**N-acetylmuramoyl-L-alanine amidase Rv3717 (Rv3717), Mycobacterium tuberculosis [I6Y4D2]**

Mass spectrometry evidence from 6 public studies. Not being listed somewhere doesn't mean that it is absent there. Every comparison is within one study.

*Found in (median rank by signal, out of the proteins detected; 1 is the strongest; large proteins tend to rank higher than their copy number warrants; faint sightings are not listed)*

- cultured cells: rank 770 of 2000 (3 studies, 770 to 1600)

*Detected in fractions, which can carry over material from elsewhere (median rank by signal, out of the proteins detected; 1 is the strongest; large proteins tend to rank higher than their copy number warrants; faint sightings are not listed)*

- cultured cells, culture medium: rank 23 of 730 (1 study)

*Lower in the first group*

- Mycobacterium tuberculosis H37Rv cultures in Sauton's medium; zinc-limited vs zinc-replete medium: 4.4× (n=3)
- Mycobacterium tuberculosis H37Ra cells grown in 7H9 medium with OADC; corramycin (0.125x MIC, 5 d) vs DMSO: 1.6× (n=4)
- cell lysate of Mycobacterium tuberculosis clinical isolate S169 cultures; acid stress pH 4.5 vs pH 6.5: 2.7× (n=3)